Title: DAPB2 (4-hydroxy-tetrahydrodipicolinate reductase 2, chloroplastic) in Arabidopsis thaliana

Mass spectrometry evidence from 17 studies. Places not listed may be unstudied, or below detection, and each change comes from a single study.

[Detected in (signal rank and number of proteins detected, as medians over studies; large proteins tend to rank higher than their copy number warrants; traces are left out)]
mature pollen: #920 of 3700 (1 study)
cell suspension culture: #1200 of 4800 (1 study)
cultured cells: #1600 of 4700 (2 studies, 1000 to 2200)
seed: #2100 of 7800 (1 study)
leaf: #1600 of 4300 (1 study)
seedling: #2600 of 6200 (4 studies, 1400 to 3300)
shoot: #2600 of 5200 (2 studies, 1000 to 4100)
root: #2900 of 6200 (4 studies, 1500 to 3800)
whole plant: #3700 of 8500 (2 studies, 1100 to 6200)

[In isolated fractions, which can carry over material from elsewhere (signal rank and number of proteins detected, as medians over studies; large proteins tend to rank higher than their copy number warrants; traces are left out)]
cell suspension culture, soluble fraction: #980 of 6000 (1 study)

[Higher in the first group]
Arabidopsis thaliana Col-0 plants | carbon starvation vs control with carbon | 2x (n=4)
Arabidopsis thaliana plants | carbon starvation vs control with carbon, in atg7 knockout | 1.5x (n=4)
Arabidopsis thaliana plants | carbon starvation vs control with carbon, in atg8 nine-gene mutant | 1.7x (n=4)